Title: Arabidopsis thaliana NIR1, Ferredoxin--nitrite reductase, chloroplastic [Q39161]

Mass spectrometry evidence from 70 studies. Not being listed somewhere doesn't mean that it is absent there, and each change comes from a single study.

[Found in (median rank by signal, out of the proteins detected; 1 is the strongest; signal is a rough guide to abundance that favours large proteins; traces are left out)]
cell suspension culture; no. 160 of 4800 (1 study)
shoot; no. 200 of 4400 (5 studies, 94 to 480)
seedling; no. 210 of 3900 (20 studies, middle half 130 to 280)
whole plant; no. 280 of 4600 (5 studies, 89 to 430)
seedling (Arabidopsis thaliana with Actinacidiphila cocklensis); no. 230 of 2400 (1 study)
rosette; no. 260 of 2500 (5 studies, 160 to 340)
root; no. 430 of 5700 (6 studies, 410 to 510)
seedling (Arabidopsis thaliana with Actinacidiphila bryophytorum); no. 290 of 2400 (1 study)
leaf; no. 290 of 2100 (17 studies, middle half 130 to 300)
leaf epidermis (Arabidopsis thaliana with Fusarium graminearum); no. 440 of 3600 (1 study)
leaf epidermis; no. 480 of 3700 (1 study)
cultured cells; no. 510 of 3500 (3 studies, 410 to 1600)
seed; no. 4400 of 7800 (1 study)

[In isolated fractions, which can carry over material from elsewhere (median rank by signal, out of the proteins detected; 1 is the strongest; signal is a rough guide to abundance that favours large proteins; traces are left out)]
cotyledon, soluble fraction; no. 40 of 1800 (1 study)
cell suspension culture, soluble fraction; no. 140 of 6000 (1 study)
leaf, soluble fraction; no. 88 of 2000 (2 studies, 52 to 120)
leaf, ammonium sulfate fraction; no. 75 of 1300 (1 study)
leaf, chloroplasts; no. 96 of 1400 (1 study)
hypocotyl, cytosol; no. 160 of 2900 (1 study)
leaf, apoplastic fluid; no. 110 of 1300 (1 study)
leaf apoplast, apoplastic fluid (Arabidopsis thaliana with Albugo laibachii); no. 220 of 2000 (1 study)
leaf apoplast, apoplastic fluid; no. 240 of 1400 (2 studies, 200 to 290)
leaf apoplast, apoplastic fluid (Arabidopsis thaliana with Albugo candida); no. 450 of 2000 (1 study)
leaf, membranes; no. 730 of 2600 (1 study)

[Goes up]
imbibed (48 h) vs after-ripened seeds, monosomal fraction, in seeds of Arabidopsis thaliana accession Col-0: 4x (n=3)
clpc1 mutant vs wild type, in seedlings of Arabidopsis thaliana Col-0: 1.8x (n=3)
12 h white light vs 0 h (etiolated), in whole seedlings of Arabidopsis thaliana Col-0 grown 3 days in the dark: 1.5x (n=3)
24 h white light vs 0 h (etiolated), in whole seedlings of Arabidopsis thaliana Col-0 grown 3 days in the dark: 2.6x (n=3)
48 h white light vs 0 h (etiolated), in whole seedlings of Arabidopsis thaliana Col-0 grown 3 days in the dark: 3.8x (n=3)
72 h white light vs 0 h (etiolated), in whole seedlings of Arabidopsis thaliana Col-0 grown 3 days in the dark: 4.9x (n=3)
96 h white light vs 0 h (etiolated), in whole seedlings of Arabidopsis thaliana Col-0 grown 3 days in the dark: 5.7x (n=3)

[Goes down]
phosphate vs phosphate-starved, in Arabidopsis thaliana suspension cell cultures: 1.6x (n=4)
iron deficiency vs control, in rosette leaves of hydroponically grown Arabidopsis thaliana Col-0 plants: 2.6x (n=4)
simultaneous copper and iron deficiency vs control, in rosette leaves of hydroponically grown Arabidopsis thaliana Col-0 plants: 2.3x (n=4)
pNHP1 line vs wild type, in leaves of 28-day-old Arabidopsis thaliana plants: 1.9x (n=3)
pNHP2 line vs wild type, in leaves of 28-day-old Arabidopsis thaliana plants: 1.7x (n=3)
Albugo candida Nc2 infection (10 days) vs uninfected, in apoplastic fluid from leaves of Arabidopsis thaliana: 2.8x (n=3)
150 mM NaCl for 2 days vs untreated, in Col-0, in seedlings of Arabidopsis thaliana Col-0: 2.1x (n=3)
lincomycin vs untreated, in Col-0, in 6-day-old Arabidopsis thaliana Col-0 seedlings: 1.5x (n=3)
lincomycin vs untreated, in gun1-102 mutant, in 6-day-old Arabidopsis thaliana gun1-102 mutant seedlings: 1.5x (n=3)
nitrogen starvation vs control with nitrogen, in Arabidopsis thaliana Col-0 plants: 3x (n=4)
nitrogen starvation vs control with nitrogen, in atg5 knockout, in Arabidopsis thaliana plants: 3.9x (n=4)
nitrogen starvation vs control with nitrogen, in atg7 knockout, in Arabidopsis thaliana plants: 4.3x (n=4)
nitrogen starvation vs control with nitrogen, in atg8 nine-gene mutant, in Arabidopsis thaliana plants: 3.3x (n=4)

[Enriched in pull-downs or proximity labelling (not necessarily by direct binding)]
SWP73A-YFP pull-down vs YFP-only control, in anti-GFP pull-downs from three-week-old Arabidopsis thaliana plants: 10x (n=6)
SWP73B-YFP pull-down vs YFP-only control, in anti-GFP pull-downs from three-week-old Arabidopsis thaliana plants: 7x (n=6)
Turbo-FMT pull-down vs Turbo-YFP pull-down, in streptavidin pull-downs of biotinylated proteins from Arabidopsis thaliana seedlings: quantified only in Turbo-FMT (n=3)